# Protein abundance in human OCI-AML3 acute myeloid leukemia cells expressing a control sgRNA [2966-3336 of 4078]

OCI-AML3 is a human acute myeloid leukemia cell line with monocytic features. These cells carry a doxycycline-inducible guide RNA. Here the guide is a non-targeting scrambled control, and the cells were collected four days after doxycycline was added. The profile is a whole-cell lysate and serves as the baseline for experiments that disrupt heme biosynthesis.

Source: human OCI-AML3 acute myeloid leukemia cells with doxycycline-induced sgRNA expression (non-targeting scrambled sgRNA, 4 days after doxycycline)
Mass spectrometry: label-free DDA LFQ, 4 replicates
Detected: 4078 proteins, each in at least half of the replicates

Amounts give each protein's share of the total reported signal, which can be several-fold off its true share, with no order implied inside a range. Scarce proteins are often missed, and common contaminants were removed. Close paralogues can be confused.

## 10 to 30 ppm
AAMP, Angio-associated migratory cell protein
ABCB7, Iron-sulfur clusters transporter ABCB7, mitochondrial
ABR, Active breakpoint cluster region-related protein
ABRAXAS2, BRISC complex subunit Abraxas 2
ACAD8, Isobutyryl-CoA dehydrogenase, mitochondrial
ACOT8, Acyl-coenzyme A thioesterase 8
ACSS2, Acetyl-coenzyme A synthetase, cytoplasmic
ACTR10, Actin-related protein 10
ADD1, Alpha-adducin
ADPRS, ADP-ribosylhydrolase ARH3
AK3, GTP:AMP phosphotransferase AK3, mitochondrial
AKT2, RAC-beta serine/threonine-protein kinase
ALCAM, CD166 antigen
ALDH1L2, Mitochondrial 10-formyltetrahydrofolate dehydrogenase
ALG8, Dolichyl pyrophosphate Glc1Man9GlcNAc2 alpha-1,3-glucosyltransferase
ALOX5AP, Arachidonate 5-lipoxygenase-activating protein
ANAPC1, Anaphase-promoting complex subunit 1
ANAPC7, Anaphase-promoting complex subunit 7
ANKHD1, Ankyrin repeat and KH domain-containing protein 1
ANKRD44, Serine/threonine-protein phosphatase 6 regulatory ankyrin repeat subunit B
ANO6, Anoctamin-6
AP1S2, AP-1 complex subunit sigma-2
APOOL, MICOS complex subunit MIC27
ARFGEF2, Brefeldin A-inhibited guanine nucleotide-exchange protein 2
ARHGAP15, Rho GTPase-activating protein 15
ARHGAP17, Rho GTPase-activating protein 17
ARHGEF7, Rho guanine nucleotide exchange factor 7
ASAH1, Acid ceramidase
ASF1B, Histone chaperone ASF1B
ASL, Argininosuccinate lyase
ASPSCR1, Tether containing UBX domain for GLUT4
ATF1/CREB1, Cyclic AMP-dependent transcription factor ATF-1
ATG4B, Cysteine protease ATG4B
ATM, Serine-protein kinase ATM
ATP6V1F, V-type proton ATPase subunit F
ATXN3, Ataxin-3
BAK1, Bcl-2 homologous antagonist/killer
BAZ2A, Bromodomain adjacent to zinc finger domain protein 2A
BCAT1, Branched-chain-amino-acid aminotransferase, cytosolic
BCKDHA, 2-oxoisovalerate dehydrogenase subunit alpha, mitochondrial
BPNT2, Golgi-resident adenosine 3',5'-bisphosphate 3'-phosphatase
BRD2, Bromodomain-containing protein 2
BTAF1, TATA-binding protein-associated factor 172
C2CD5, C2 domain-containing protein 5
CAMK2G, Calcium/calmodulin-dependent protein kinase type II subunit gamma
CASP7, Caspase-7
CCDC134, Coiled-coil domain-containing protein 134
CCDC25, Coiled-coil domain-containing protein 25
CCR1, C-C chemokine receptor type 1
CD180, CD180 antigen
CD2BP2, CD2 antigen cytoplasmic tail-binding protein 2
CDC45, Cell division control protein 45 homolog
CDIPT, CDP-diacylglycerol--inositol 3-phosphatidyltransferase
CDK12, Cyclin-dependent kinase 12
CDKN2A/CDKN2B, Cyclin-dependent kinase inhibitor 2A
CDKN2AIP, CDKN2A-interacting protein
CDYL, Chromodomain Y-like protein
CETN2, Centrin-2
CFDP1, Craniofacial development protein 1
CGAS, Cyclic GMP-AMP synthase
CGGBP1, CGG triplet repeat-binding protein 1
CHAF1A, Chromatin assembly factor 1 subunit A
CIB1, Calcium and integrin-binding protein 1
CIP2A, Protein CIP2A
CLASP1, CLIP-associating protein 1
CLIP1, CAP-Gly domain-containing linker protein 1
CLP1, Polyribonucleotide 5'-hydroxyl-kinase Clp1
COA3, Cytochrome c oxidase assembly factor 3 homolog, mitochondrial
COIL, Coilin
COMMD2, COMM domain-containing protein 2
COMMD3, COMM domain-containing protein 3
COPS7A, COP9 signalosome complex subunit 7a
COQ5, 2-methoxy-6-polyprenyl-1,4-benzoquinol methylase, mitochondrial
COQ9, Ubiquinone biosynthesis protein COQ9, mitochondrial
CRLF3, Cytokine receptor-like factor 3
CSTF2T, Cleavage stimulation factor subunit 2 tau variant
CTDP1, RNA polymerase II subunit A C-terminal domain phosphatase
CTNNA1, Catenin alpha-1
CTSL, Procathepsin L
CUL4B, Cullin-4B
CUSTOS, Protein CUSTOS
CYRIA, CYFIP-related Rac1 interactor A
DBT, Lipoamide acyltransferase component of branched-chain alpha-keto acid dehydrogenase complex, mitochondrial
DCAF8, DDB1- and CUL4-associated factor 8
DDB2, DNA damage-binding protein 2
DDX31, ATP-dependent DNA helicase DDX31
DENND3, DENN domain-containing protein 3
DERL2, Derlin-2
DHRS4/DHRS4L2, Dehydrogenase/reductase SDR family member 4
DHX37, Probable ATP-dependent RNA helicase DHX37
DHX8, ATP-dependent RNA helicase DHX8
DLGAP5, Disks large-associated protein 5
DNAJC10, DnaJ homolog subfamily C member 10
DNAJC11, DnaJ homolog subfamily C member 11
DOHH, Deoxyhypusine hydroxylase
DOK2, Docking protein 2
DOK3, Docking protein 3
DPP4, Dipeptidyl peptidase 4
DPYD, Dihydropyrimidine dehydrogenase [NADP(+)]
DRG2, Developmentally-regulated GTP-binding protein 2
DUS3L, tRNA-dihydrouridine(47) synthase [NAD(P)(+)]-like
DYNC1LI2, Cytoplasmic dynein 1 light intermediate chain 2
EDEM3, ER degradation-enhancing alpha-mannosidase-like protein 3
EFL1, Elongation factor-like GTPase 1
EIF2AK2, Interferon-induced, double-stranded RNA-activated protein kinase
EIF2D, Eukaryotic translation initiation factor 2D
EML4, Echinoderm microtubule-associated protein-like 4
EP300, Histone acetyltransferase p300
EPS15, Epidermal growth factor receptor substrate 15
ERI3, ERI1 exoribonuclease 3
ETFDH, Electron transfer flavoprotein-ubiquinone oxidoreductase, mitochondrial
ETV6, Transcription factor ETV6
EXOC4, Exocyst complex component 4
FAH, Fumarylacetoacetase
FAM83H, Protein FAM83H
FAM91A1, Protein FAM91A1
FANCI, Fanconi anemia group I protein
FBXO4, F-box only protein 4
FBXO7, F-box only protein 7
FCER1G, High affinity immunoglobulin epsilon receptor subunit gamma
FCGR2A, Low affinity immunoglobulin gamma Fc region receptor II-a
FCGRT, IgG receptor FcRn large subunit p51
FIBP, Acidic fibroblast growth factor intracellular-binding protein
FKBP15, FK506-binding protein 15
FLI1, Friend leukemia integration 1 transcription factor
GALNT2, Polypeptide N-acetylgalactosaminyltransferase 2
GBA1, Lysosomal acid glucosylceramidase
GBF1, Golgi-specific brefeldin A-resistance guanine nucleotide exchange factor 1
GCA, Grancalcin
GEMIN2, Gem-associated protein 2
GINS3, DNA replication complex GINS protein PSF3
GMPPA, Mannose-1-phosphate guanylyltransferase regulatory subunit alpha
GOLGA2, Golgin subfamily A member 2
GPD1L, Glycerol-3-phosphate dehydrogenase 1-like protein
GPD2, Glycerol-3-phosphate dehydrogenase, mitochondrial
GRAMD4, GRAM domain-containing protein 4
GSK3B, Glycogen synthase kinase-3 beta
GSN, Gelsolin
GSTZ1, Maleylacetoacetate isomerase
GTF2E1, General transcription factor IIE subunit 1
GTF2F2, General transcription factor IIF subunit 2
GTF3C2, General transcription factor 3C polypeptide 2
GTF3C3, General transcription factor 3C polypeptide 3
GUSB, Beta-glucuronidase
HAX1, HCLS1-associated protein X-1
HELZ, Probable helicase with zinc finger domain
HOXA10, Homeobox protein Hox-A10
HPF1, Histone PARylation factor 1
IFITM2, Interferon-induced transmembrane protein 2
IFT27, Intraflagellar transport protein 27 homolog
IGBP1, Immunoglobulin-binding protein 1
IKBKG, NF-kappa-B essential modulator
IL1RN, Interleukin-1 receptor antagonist protein
ILVBL, 2-hydroxyacyl-CoA lyase 2
IMPACT, Protein IMPACT
INPPL1, Phosphatidylinositol 3,4,5-trisphosphate 5-phosphatase 2
INTS11, Integrator complex subunit 11
INTS13, Integrator complex subunit 13
INTS14, Integrator complex subunit 14
INTS4, Integrator complex subunit 4
IRAK3, Interleukin-1 receptor-associated kinase 3
IRF3, Interferon regulatory factor 3
ISCU, Iron-sulfur cluster assembly enzyme ISCU
ISOC2, Isochorismatase domain-containing protein 2
ITCH, E3 ubiquitin-protein ligase Itchy homolog
IVNS1ABP, Influenza virus NS1A-binding protein
KDSR, 3-ketodihydrosphingosine reductase
KEAP1, Kelch-like ECH-associated protein 1
KIFC1, Kinesin-like protein KIFC1
KTI12, Protein KTI12 homolog
LANCL1, Glutathione S-transferase LANCL1
LARS2, Leucine--tRNA ligase, mitochondrial
LCLAT1, Lysocardiolipin acyltransferase 1
LEMD2, LEM domain-containing protein 2
LIG1, DNA ligase 1
LIMS1, LIM and senescent cell antigen-like-containing domain protein 1
LMAN2L, VIP36-like protein
LPP, Lipoma-preferred partner
LRCH3, DISP complex protein LRCH3
LRRC41, Leucine-rich repeat-containing protein 41
LRRC58, Leucine-rich repeat-containing protein 58
LRRC8D, Volume-regulated anion channel subunit LRRC8D
LUC7L, Putative RNA-binding protein Luc7-like 1
LYSMD2, LysM and putative peptidoglycan-binding domain-containing protein 2
LZTFL1, Leucine zipper transcription factor-like protein 1
MAD1L1, Mitotic spindle assembly checkpoint protein MAD1
MAGED2, Melanoma-associated antigen D2
MCRS1, Microspherule protein 1
MED17, Mediator of RNA polymerase II transcription subunit 17
METTL2B/METTL2A, tRNA N(3)-cytidine methyltransferase METTL2B
MFF, Mitochondrial fission factor
MFN2, Mitofusin-2
MGAT2, Alpha-1,6-mannosyl-glycoprotein 2-beta-N-acetylglucosaminyltransferase
MGMT, Methylated-DNA--protein-cysteine methyltransferase
MORC3, MORC family CW-type zinc finger protein 3
MPRIP, Myosin phosphatase Rho-interacting protein
MRI1, Methylthioribose-1-phosphate isomerase
MRPL51, Large ribosomal subunit protein mL51
MRPL53, Large ribosomal subunit protein mL53
MRPS11, Small ribosomal subunit protein uS11m
MRPS31, Small ribosomal subunit protein mS31
MRPS6, Small ribosomal subunit protein bS6m
MSH3, DNA mismatch repair protein Msh3
MTMR14, Phosphatidylinositol-3,5-bisphosphate 3-phosphatase MTMR14
MTOR, Serine/threonine-protein kinase mTOR
MTRR, Methionine synthase reductase
MTX2, Metaxin-2
MVB12A, Multivesicular body subunit 12A
NAA20, N-alpha-acetyltransferase 20
NAPG, Gamma-soluble NSF attachment protein
NARS2, Asparaginyl-tRNA synthetase
NCAPD3, Condensin-2 complex subunit D3
NCEH1, Neutral cholesterol ester hydrolase 1
NDUFA12, NADH dehydrogenase [ubiquinone] 1 alpha subcomplex subunit 12
NDUFB4, NADH dehydrogenase [ubiquinone] 1 beta subcomplex subunit 4
NDUFB8, NADH dehydrogenase [ubiquinone] 1 beta subcomplex subunit 8, mitochondrial
NELFE, Negative elongation factor E
NFS1, Cysteine desulfurase
NGDN, Neuroguidin
NHEJ1, Non-homologous end-joining factor 1
NT5DC3, 5'-nucleotidase domain-containing protein 3
NT5E, 5'-nucleotidase
NTHL1, Endonuclease III-like protein 1
NUDT9, ADP-ribose pyrophosphatase, mitochondrial
NUMB, Protein numb homolog
NUSAP1, Nucleolar and spindle-associated protein 1
NXN, Nucleoredoxin
ORMDL2, ORM1-like protein 2
OSBPL5, Oxysterol-binding protein-related protein 5
PACSIN3, Protein kinase C and casein kinase substrate in neurons protein 3
PAG1, Phosphoprotein associated with glycosphingolipid-enriched microdomains 1
PAXX, Protein PAXX
PBRM1, Protein polybromo-1
PC, Pyruvate carboxylase, mitochondrial
PDPR, Pyruvate dehydrogenase phosphatase regulatory subunit, mitochondrial
PHF10, PHD finger protein 10
PHIP, PH-interacting protein
PI4KA, Phosphatidylinositol 4-kinase alpha
PIGK, GPI-anchor transamidase
PIK3C3, Phosphatidylinositol 3-kinase catalytic subunit type 3
PIK3R1, Phosphatidylinositol 3-kinase regulatory subunit alpha
PIK3R4, Phosphoinositide 3-kinase regulatory subunit 4
PIP4K2A, Phosphatidylinositol 5-phosphate 4-kinase type-2 alpha
PIR, Pirin
POGZ, Pogo transposable element with ZNF domain
POLR2J/POLR2J2/POLR2J3, DNA-directed RNA polymerase II subunit RPB11-a
PPFIA1, Liprin-alpha-1
PPP2R5E, Serine/threonine-protein phosphatase 2A 56 kDa regulatory subunit epsilon isoform
PRKAB1, 5'-AMP-activated protein kinase subunit beta-1
PSEN1, Presenilin-1
PSMG4, Proteasome assembly chaperone 4
PTGR1, Prostaglandin reductase 1
PUM2, Pumilio homolog 2
RAB24, Ras-related protein Rab-24
RAB4A, Ras-related protein Rab-4A
RABEPK, Rab9 effector protein with kelch motifs
RABGAP1, Rab GTPase-activating protein 1
RASA1, Ras GTPase-activating protein 1
RBBP9, Serine hydrolase RBBP9
RBM19, Probable RNA-binding protein 19
RBM34, RNA-binding protein 34
RBM5, RNA-binding protein 5
RIMOC1, RAB7A-interacting MON1-CCZ1 complex subunit 1
RIOX1, Ribosomal oxygenase 1
RMC1, Regulator of MON1-CCZ1 complex
RNGTT, mRNA-capping enzyme
RPP14, Ribonuclease P protein subunit p14
RPP25L, Ribonuclease P protein subunit p25-like protein
RPP38, Ribonuclease P protein subunit p38
RPS19BP1, Active regulator of SIRT1
RPS6KA3, Ribosomal protein S6 kinase alpha-3
RPTOR, Regulatory-associated protein of mTOR
RRP8, Ribosomal RNA-processing protein 8
RUSF1, RUS family member 1
RWDD4, RWD domain-containing protein 4
SAMD1, Sterile alpha motif domain-containing protein 1
SAMD9, Sterile alpha motif domain-containing protein 9
SBNO1, Protein strawberry notch homolog 1
SCO1, Protein SCO1 homolog, mitochondrial
SCYL1, N-terminal kinase-like protein
SDE2, Splicing regulator SDE2
SDHAF2, Succinate dehydrogenase assembly factor 2, mitochondrial
SEL1L, Protein sel-1 homolog 1
SENP3, Sentrin-specific protease 3
SEPTIN10, Septin-10
SHCBP1, SHC SH2 domain-binding protein 1
SKIC3, Superkiller complex protein 3
SLBP, Histone RNA hairpin-binding protein
SLC35A4, SLC35A4 upstream open reading frame protein
SLC35F2, Solute carrier family 35 member F2
SLC39A11, Zinc transporter ZIP11
SLC4A1AP, Kanadaptin
SLC5A6, Sodium-dependent multivitamin transporter
SMPD4, Sphingomyelin phosphodiesterase 4
SNUPN, Snurportin-1
SPI1, Transcription factor PU.1
SQSTM1, Sequestosome-1
SREK1, Splicing regulatory glutamine/lysine-rich protein 1
STAMBP, STAM-binding protein
STIM1, Stromal interaction molecule 1
STK3, Serine/threonine-protein kinase 3
STX10, Syntaxin-10
STX12, Syntaxin-12
STX18, Syntaxin-18
STX5, Syntaxin-5
STX6, Syntaxin-6
SUGP2, SURP and G-patch domain-containing protein 2
TARBP1, tRNA (guanosine(18)-2'-O)-methyltransferase TARBP1
TBC1D10B, TBC1 domain family member 10B
TCF25, Ribosome quality control complex subunit TCF25
TERF2IP, Telomeric repeat-binding factor 2-interacting protein 1
TFIP11, Tuftelin-interacting protein 11
THOC1, THO complex subunit 1
TMED8, Protein TMED8
TMEM126A, Transmembrane protein 126A
TMEM214, Transmembrane protein 214
TOM1, Target of Myb1 membrane trafficking protein
TOR4A, Torsin-4A
TOX4, TOX high mobility group box family member 4
TP53BP1, TP53-binding protein 1
TRAPPC11, Trafficking protein particle complex subunit 11
TRAPPC12, Trafficking protein particle complex subunit 12
TRAPPC13, Trafficking protein particle complex subunit 13
TRAPPC8, Trafficking protein particle complex subunit 8
TRIM21, E3 ubiquitin-protein ligase TRIM21
TRIM22, E3 ubiquitin-protein ligase TRIM22
TRMT5, tRNA (guanine(37)-N(1))-methyltransferase
TRPV2, Transient receptor potential cation channel subfamily V member 2
TSC22D4, TSC22 domain family protein 4
TSEN15, tRNA-splicing endonuclease subunit Sen15
TUBB3, Tubulin beta-3 chain
TWF1, Twinfilin-1
TYMS, Thymidylate synthase
UBAC2, Ubiquitin-associated domain-containing protein 2
UBE3C, Ubiquitin-protein ligase E3C
UBR5, E3 ubiquitin-protein ligase UBR5
UBXN7, UBX domain-containing protein 7
UHRF2, E3 ubiquitin-protein ligase UHRF2
UPF2, Regulator of nonsense transcripts 2
UQCC2, Ubiquinol-cytochrome c reductase complex assembly factor 2
USP13, Ubiquitin carboxyl-terminal hydrolase 13
USP24, Ubiquitin carboxyl-terminal hydrolase 24
USP48, Ubiquitin carboxyl-terminal hydrolase 48
UTP11, Probable U3 small nucleolar RNA-associated protein 11
UTP23, rRNA-processing protein UTP23 homolog
VAT1L, Synaptic vesicle membrane protein VAT-1 homolog-like
VCPIP1, Deubiquitinating protein VCPIP1
VIRMA, Protein virilizer homolog
VPS16, Vacuolar protein sorting-associated protein 16 homolog
VPS33B, Vacuolar protein sorting-associated protein 33B
VPS37B, Vacuolar protein sorting-associated protein 37B
VPS45, Vacuolar protein sorting-associated protein 45
VPS4A, Vacuolar protein sorting-associated protein 4A
VPS51, Vacuolar protein sorting-associated protein 51 homolog
WASHC1/WASH3P/WASH2P/…, WASH complex subunit 1
WDR11, WD repeat-containing protein 11
WDR55, WD repeat-containing protein 55
WIZ, Protein Wiz
WTAP, Pre-mRNA-splicing regulator WTAP
XPC, DNA repair protein complementing XP-C cells
XRCC1, DNA repair protein XRCC1
YAF2, YY1-associated factor 2
YRDC, Threonylcarbamoyl-AMP synthase
YTHDF1, YTH domain-containing family protein 1
ZBTB8OS, Protein archease
ZC3H14, Zinc finger CCCH domain-containing protein 14
ZCCHC8, Zinc finger CCHC domain-containing protein 8
ZMYM4, Zinc finger MYM-type protein 4
ZNF516, Zinc finger protein 516
ZNG1A/ZNG1B/ZNG1E/…, Zinc-regulated GTPase metalloprotein activator 1A
ZPR1, Zinc finger protein ZPR1